Gallus gallus CNP (2',3'-cyclic-nucleotide 3'-phosphodiesterase)

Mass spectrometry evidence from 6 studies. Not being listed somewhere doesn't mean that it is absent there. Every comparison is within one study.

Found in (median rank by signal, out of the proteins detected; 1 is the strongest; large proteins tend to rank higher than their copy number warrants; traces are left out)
  bursa of Fabricius (Gallus gallus with Reticuloendotheliosis virus): no. 900 of 5600 (1 study)
  brain: no. 1600 of 6300 (1 study)
  embryonic fibroblasts: no. 1400 of 2300 (1 study)
  liver: no. 2200 of 5300 (1 study)
  chondrogenic micromass culture: no. 3600 of 5900 (1 study)

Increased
  day 15 vs day 1 of chondrogenic culture, in chondrogenic micromass cultures from chicken embryonic limb bud chondroprogenitor cells: 1.5× (n=3)

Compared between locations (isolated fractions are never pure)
  migrasomes (collagen) vs cell body, in Gallus gallus embryo cells: 1.9× higher (n=3)
  migrasomes (trypsin) vs cell body, in Gallus gallus embryo cells: 1.7× higher (n=2)